GULP1 PID domain-containing protein, Gallus gallus

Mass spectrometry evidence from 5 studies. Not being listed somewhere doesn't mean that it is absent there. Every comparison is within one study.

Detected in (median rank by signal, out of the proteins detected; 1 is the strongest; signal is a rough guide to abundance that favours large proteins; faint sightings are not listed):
- embryonic fibroblasts  rank 960 of 2300 (1 study)
- midbrain  rank 2800 of 5800 (1 study)
- chondrogenic micromass culture  rank 4000 of 5900 (1 study)
- brain  rank 4200 of 6300 (1 study)

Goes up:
- chondrogenic micromass cultures from chicken embryonic limb bud chondroprogenitor cells; day 15 vs day 1 of chondrogenic culture: 2.7-fold (n=3)
- chondrogenic micromass cultures from chicken embryonic limb bud chondroprogenitor cells; day 6 vs day 1 of chondrogenic culture: 3.4-fold (n=3)

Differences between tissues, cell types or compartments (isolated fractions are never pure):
- Gallus gallus embryo cells; migrasomes (collagen) vs cell body: 2.9-fold higher (n=3)